Title: DDX39B (Spliceosome RNA helicase DDX39B), Bos taurus [Q3T147]

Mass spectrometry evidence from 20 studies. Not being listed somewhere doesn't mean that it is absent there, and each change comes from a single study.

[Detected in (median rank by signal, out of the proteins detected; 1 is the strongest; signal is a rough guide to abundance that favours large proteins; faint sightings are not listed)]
  anterior pituitary	rank 200 of 3800 (1 study)
  arcuate nucleus	rank 270 of 4300 (1 study)
  rumen epithelium	rank 250 of 3000 (1 study)
  MDBK cells	rank 270 of 3100 (1 study)
  MDBK cells (Bos taurus with Caprine alphaherpesvirus 1)	rank 270 of 3100 (1 study)
  granulosa cells	rank 330 of 4100 (1 study)
  submandibular gland	rank 320 of 3100 (1 study)
  myoblasts	rank 420 of 4800 (1 study)
  kidney	rank 460 of 5200 (1 study)
  corpus luteum	rank 290 of 1700 (1 study)
  cumulus cells	rank 340 of 2100 (1 study)
  endometrial epithelial cells	rank 310 of 1700 (1 study)
  testis	rank 530 of 4400 (1 study)
  blastocyst	rank 480 of 2200 (2 studies, 460 to 510)
  vitreous humor	rank 420 of 1200 (1 study)
  milk somatic cells	rank 590 of 1500 (1 study)

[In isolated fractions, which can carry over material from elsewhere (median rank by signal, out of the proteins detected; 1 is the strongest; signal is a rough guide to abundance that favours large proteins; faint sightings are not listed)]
  vitreous humor, extracellular vesicles	rank 73 of 970 (1 study)
  ovarian cortex, decellularized extracellular matrix	rank 310 of 1900 (1 study)
  uterine fluid, extracellular vesicles	rank 330 of 2100 (1 study)
  oviduct, decellularized extracellular matrix	rank 360 of 2500 (1 study)
  ovarian medulla, decellularized extracellular matrix	rank 350 of 2200 (1 study)
  endometrium, decellularized extracellular matrix	rank 340 of 1900 (1 study)

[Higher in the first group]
  pools of 4 in vivo-developed embryos from Holstein donor cows | blastocyst vs 8-12 cell stage | 4.7x (n=4)

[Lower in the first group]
  culture medium of knee articular cartilage explants from 1-2-week-old calves | injury plus cytokines vs untreated | 2.3x (n=3)
  corpus luteum of German Fleckvieh dairy cows | estrous cycle day 8-12 vs day 5-7 | 1.6x (n=8)